# Proteome of human K562 leukemia cells, parental and SRSF2 P95H knock-in, with and without GSK-3 inhibition (rows 1–464 of 3249)

K562 is a human leukemia cell line derived from chronic myeloid leukemia in blast crisis. Here whole-cell urea lysates were analysed from parental K562 cells and from an isogenic line carrying the SRSF2 P95H mutation knocked into one allele of the endogenous gene. The same splicing-factor mutation recurs in myelodysplastic syndrome and acute myeloid leukemia. Cells were grown with or without CHIR99021, a selective inhibitor of glycogen synthase kinase-3 (GSK-3), which phosphorylates SR splicing factors including SRSF2.

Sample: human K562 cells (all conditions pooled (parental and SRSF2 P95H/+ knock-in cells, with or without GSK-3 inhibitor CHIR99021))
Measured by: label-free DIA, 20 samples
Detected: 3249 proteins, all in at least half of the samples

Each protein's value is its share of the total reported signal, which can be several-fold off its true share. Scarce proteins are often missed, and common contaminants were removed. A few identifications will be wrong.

rank,symbol,amount (%)
1,H4C1,5.7
2,ACTG1,2.4
3,HSP90AB1,2.2
4,H3-3A,1.4
5,H1-4/H1-3/H1-2,0.94
6,RPS27A/UBA52,0.88
7,TUBA1C,0.84
8,HSPA8,0.79
9,TUBA4A/TUBA1C,0.71
10,RUVBL1,0.68
11,ENO1,0.66
12,GAPDH,0.62
13,EEF1A1,0.58
14,LDHA,0.57
15,EEF2,0.51
16,LDHB,0.47
17,VIM,0.47
18,CLIC1,0.43
19,PRDX6,0.43
20,PTGES3,0.38
21,RPS9,0.37
22,MDH2,0.36
23,RPL27,0.36
24,HSPE1,0.35
25,HNRNPA2B1,0.33
26,PFN1,0.33
27,TUBB,0.33
28,RPS25,0.33
29,HNRNPU,0.32
30,SLC25A5/SLC25A4/SLC25A6,0.31
31,CCT8,0.3
32,RPL27A,0.3
33,NCL,0.29
34,SRSF3,0.29
35,RPS4X,0.28
36,NPM1,0.28
37,RPL22,0.28
38,EEF1G,0.27
39,RPS21,0.27
40,HNRNPK,0.26
41,RPS26,0.26
42,CCT3,0.25
43,RPL7,0.25
44,ATP5F1A,0.25
45,RPL8,0.24
46,RPS8,0.24
47,PPIA,0.24
48,RPL14,0.23
49,DDX39A/DDX39B,0.23
50,PKM,0.23
51,PA2G4,0.23
52,RPL12,0.23
53,HNRNPC,0.23
54,RPS27/RPS27L,0.23
55,TUBB4A/TUBB/TUBB4B/…,0.22
56,STMN1,0.22
57,HSPA1L,0.22
58,RPL6,0.22
59,EEF1B2,0.22
60,RPL10,0.21
61,RPS15A,0.21
62,FAU,0.21
63,HSPD1,0.21
64,RPS3,0.21
65,RPL19,0.2
66,DDX21,0.2
67,RPS28,0.2
68,RPS3A,0.2
69,CCT7,0.2
70,PRDX1,0.2
71,RPL18,0.19
72,RPL4,0.19
73,RPL31,0.19
74,NME1,0.19
75,RPL10A,0.19
76,RPS6,0.19
77,TALDO1,0.19
78,RPS11,0.18
79,RPLP2,0.18
80,EIF4A1,0.18
81,RPSA,0.18
82,H2BC26,0.18
83,STIP1,0.18
84,RPL13,0.18
85,HSP90AA1,0.18
86,RPL15,0.17
87,EEF1D,0.17
88,RACK1,0.17
89,ALDOA,0.17
90,PARK7,0.17
91,RPS7,0.17
92,ATP5F1B,0.16
93,RPS14,0.15
94,RPL18A,0.15
95,RBBP4/RBBP7,0.15
96,RPL7A,0.15
97,RPS16,0.15
98,HSPA9,0.15
99,RPS18,0.15
100,RPL26,0.15
101,RPL34,0.14
102,SSBP1,0.14
103,CCT4,0.14
104,HSP90B1,0.14
105,RPS20,0.14
106,H2BC12/H2BC5/H2BC4/…,0.14
107,FBL,0.14
108,VCP,0.14
109,YES1/LYN,0.14
110,RPL11,0.13
111,RPL35A,0.13
112,HNRNPM,0.13
113,RPS5,0.13
114,RPL35,0.13
115,SND1,0.13
116,YWHAZ,0.13
117,RAB35,0.13
118,RPS2,0.13
119,GART,0.13
120,HSPB1,0.13
121,RAN,0.13
122,TCP1,0.13
123,ABCB6,0.13
124,BANF1,0.13
125,CCT5,0.13
126,HNRNPA1,0.13
127,RPS13,0.13
128,RPL3,0.13
129,PCBP3/PCBP1/PCBP2,0.13
130,RPL36,0.13
131,HNRNPD,0.13
132,TPI1,0.13
133,MIF,0.12
134,LRRC59,0.12
135,RPS23,0.12
136,AHCY,0.12
137,KRT8,0.12
138,SNU13,0.12
139,H1-5,0.12
140,PSMA1,0.12
141,GAGE12B/GAGE12H/GAGE7/…,0.12
142,HSPA5,0.12
143,MSN,0.12
144,RPL30,0.12
145,PCBP2,0.12
146,CFL1,0.12
147,RAC2,0.11
148,NASP,0.11
149,PGD,0.11
150,EIF4B,0.11
151,PSMA4,0.11
152,HSPA1A/HSPA1B,0.11
153,ATP5MG,0.11
154,PPA1,0.11
155,SRSF1,0.11
156,RPS12,0.11
157,RANBP1,0.11
158,RAP1B/RAP1A,0.11
159,MACROH2A1,0.11
160,NAP1L1,0.11
161,ESD,0.11
162,PSAP,0.1
163,CACYBP,0.1
164,RPLP0,0.1
165,PCBP1,0.1
166,KPNA2,0.1
167,AP3D1,0.1
168,PGK1,0.1
169,ILF2,0.1
170,EIF4A2,0.1
171,EIF5A,0.1
172,HNRNPF,0.1
173,SRSF2,0.1
174,TXN,0.1
175,PRDX2,0.099
176,RBMX,0.099
177,NME2,0.097
178,CCT6A,0.097
179,LRPPRC,0.097
180,HINT1,0.096
181,ANXA1,0.096
182,RPS10,0.094
183,PSMD9,0.094
184,PDIA6,0.094
185,SNRPB,0.093
186,RPL5,0.092
187,SFPQ,0.092
188,EIF3G,0.092
189,SRSF7,0.091
190,RPL23,0.091
191,G6PD,0.091
192,RPL17,0.091
193,DHX9,0.09
194,KPNB1,0.09
195,SUB1,0.089
196,DUS3L,0.089
197,CSE1L,0.089
198,PHB2,0.089
199,CCT2,0.089
200,LBR,0.088
201,MDH1,0.088
202,IMPDH2,0.087
203,TRIM28,0.087
204,RPS19,0.087
205,TARS1,0.086
206,SLC25A3,0.085
207,POLD1,0.085
208,KRT18,0.085
209,PEBP1,0.084
210,GLO1,0.084
211,SERBP1,0.084
212,AK2,0.083
213,TUFM,0.083
214,GDI1/GDI2,0.083
215,EIF2S1,0.083
216,TKT,0.083
217,FASN,0.082
218,DDX5,0.082
219,PDIA3,0.082
220,RPL36AL,0.081
221,SNRPD3,0.081
222,CLTC,0.081
223,CUTA,0.08
224,ADK,0.08
225,MCM2,0.08
226,UBE2N,0.08
227,FUS,0.079
228,CYCS,0.079
229,SRM,0.079
230,VDAC2,0.078
231,EPRS1,0.078
232,SARNP,0.078
233,XRCC5,0.078
234,TAGLN2,0.078
235,YWHAG,0.077
236,GSTP1,0.076
237,DUT,0.075
238,NAMPT,0.075
239,PRPF40A,0.075
240,RPS24,0.075
241,UBE2L3,0.074
242,EIF2S3,0.074
243,FSCN1,0.073
244,KHSRP,0.073
245,TMEM214,0.072
246,LMNA,0.072
247,RPL23A,0.072
248,RPL24,0.071
249,SSB,0.071
250,PSMB6,0.07
251,CMBL,0.069
252,DARS1,0.069
253,CAP1,0.069
254,AKR1C1,0.068
255,PAICS,0.068
256,EIF2B1,0.068
257,ANP32A,0.068
258,LMNB1,0.068
259,SAP18,0.068
260,GPI,0.067
261,PSMC3,0.067
262,RPL28,0.067
263,GMPS,0.067
264,RPL38,0.067
265,XPO1,0.066
266,CKB,0.066
267,HMGA1,0.065
268,ATP5F1C,0.065
269,PHB1,0.065
270,RAB10,0.065
271,TUBB6,0.065
272,ACTN4,0.064
273,SET,0.064
274,ILF3,0.064
275,RAB11B,0.064
276,PSMB2,0.064
277,RPL21,0.063
278,HSPA4,0.062
279,DEK,0.062
280,PRKDC,0.062
281,ETF1,0.062
282,GSTO1,0.062
283,CS,0.061
284,TUBAL3/TUBA4A/TUBA1C,0.061
285,CANX,0.061
286,YARS1,0.061
287,MATR3,0.06
288,PPIB,0.06
289,RPL13A,0.06
290,GANAB,0.059
291,SHMT2,0.059
292,RAB1A,0.058
293,PSMB7,0.058
294,LCP1,0.058
295,SNRPD2,0.058
296,GET3,0.058
297,HNRNPDL,0.058
298,SLC3A2,0.058
299,GTF2I,0.057
300,RCC2,0.057
301,TMPO,0.057
302,SOD1,0.057
303,CMPK1,0.056
304,CALR,0.056
305,MCM5,0.055
306,VDAC1,0.055
307,EZR,0.055
308,RPL39/RPL39P5,0.055
309,YWHAE,0.055
310,PDCD6IP,0.055
311,DDOST,0.055
312,EIF6,0.054
313,RPL29,0.054
314,GDI2,0.054
315,YWHAQ,0.054
316,PSMA7,0.054
317,TBCA,0.054
318,PRMT1,0.054
319,BZW2,0.054
320,ACADM,0.054
321,ST13,0.053
322,PSMD8,0.053
323,PPP2CB/PPP2CA,0.053
324,WDR1,0.053
325,P4HB,0.053
326,CDK1,0.053
327,PABPC1,0.053
328,IARS1,0.053
329,ETFB,0.052
330,SLIRP,0.052
331,BLMH,0.052
332,MCM3,0.052
333,MAT2A,0.052
334,PCNA,0.052
335,PARP1,0.052
336,TOMM20,0.052
337,SRSF6,0.051
338,PRMT5,0.051
339,CCAR1,0.051
340,CBS,0.051
341,FLNA,0.051
342,GSR,0.051
343,VARS1,0.051
344,PCMT1,0.05
345,SF3B3,0.05
346,TFRC,0.05
347,CAPZA1,0.05
348,VCL,0.05
349,ANXA2,0.049
350,HADHB,0.049
351,SYNCRIP,0.049
352,PSMD12,0.049
353,H2AC21,0.049
354,FEN1,0.049
355,CALU,0.049
356,PSMB1,0.049
357,ACLY,0.049
358,CLTCL1/CLTC,0.049
359,NAT10,0.048
360,PSME3,0.048
361,SUMO2,0.048
362,SNRNP70,0.048
363,TRAP1,0.048
364,SNRPD1,0.048
365,RARS1,0.048
366,HNRNPL,0.048
367,BSG,0.048
368,RAB7A,0.047
369,ATIC,0.047
370,FLNC,0.047
371,TXNL1,0.047
372,VPS35,0.047
373,MCM7,0.047
374,EFTUD2,0.046
375,PSMD5,0.046
376,ATAD3A,0.046
377,SLC16A1,0.046
378,KHDRBS1,0.046
379,SPN,0.046
380,NUDC,0.046
381,ACAT2,0.045
382,CALB1,0.045
383,YWHAB,0.045
384,LGALS1,0.045
385,GSPT1,0.045
386,BRIX1,0.045
387,DLD,0.045
388,EIF4H,0.045
389,RCC1,0.045
390,PSMC1,0.045
391,MAPK1,0.045
392,H2AZ2,0.045
393,SRSF9,0.045
394,SUPT6H,0.045
395,MCM6,0.044
396,RUVBL2,0.044
397,RPS17,0.044
398,FUBP1,0.044
399,DDB1,0.044
400,RSL1D1,0.044
401,CAD,0.044
402,ANXA5,0.044
403,EIF4A3,0.043
404,HNRNPH1,0.043
405,ISYNA1,0.043
406,VAPA,0.043
407,TOP2A,0.043
408,RPL37A,0.043
409,LMNB2,0.043
410,EIF3F,0.043
411,PABPN1,0.043
412,PSMC4,0.043
413,ASNS,0.043
414,UBA1,0.043
415,ATP5F1D,0.042
416,TMCO1,0.042
417,ARL8B,0.042
418,OAT,0.042
419,PSMA3,0.042
420,DHX15,0.042
421,NUP205,0.042
422,UBA2,0.042
423,TMEM33,0.042
424,ATP5PD,0.042
425,RBM39,0.042
426,CDC37,0.041
427,ENSA,0.041
428,DLAT,0.041
429,BLVRB,0.041
430,XRCC6,0.041
431,CAT,0.041
432,RPL9,0.04
433,AIMP1,0.04
434,PRPF19,0.04
435,FH,0.04
436,RALY,0.04
437,DNAJC2,0.04
438,CKAP5,0.04
439,VTA1,0.04
440,GOT2,0.04
441,PSMD14,0.04
442,MCM4,0.04
443,RECQL,0.04
444,RFC5,0.04
445,FAH,0.04
446,SRRT,0.04
447,SEC31A,0.039
448,PSMA6,0.039
449,HNRNPR,0.039
450,CAND1,0.039
451,NSUN2,0.039
452,NARS1,0.039
453,GARS1,0.039
454,OLA1,0.039
455,COX5A,0.039
456,SLC1A5,0.039
457,LSM6,0.039
458,FERMT3,0.039
459,HYOU1,0.039
460,EIF3E,0.039
461,EIF3A,0.038
462,MRPL21,0.038
463,UCHL5,0.038
464,ESYT1,0.038

The most abundant proteins are those expected of a proliferating cell line: core histones, cytoplasmic actin and tubulins, the chaperones HSP90AB1 and HSPA8, glycolytic enzymes such as ENO1, GAPDH, LDHA and LDHB, and many cytosolic ribosomal proteins. Mitochondrial proteins, including MDH2, HSPE1, ATP5F1A and the ADP/ATP translocases, also rank among the top. Because all genotypes and treatments are pooled here, the ranking describes K562 cells in general rather than any single condition.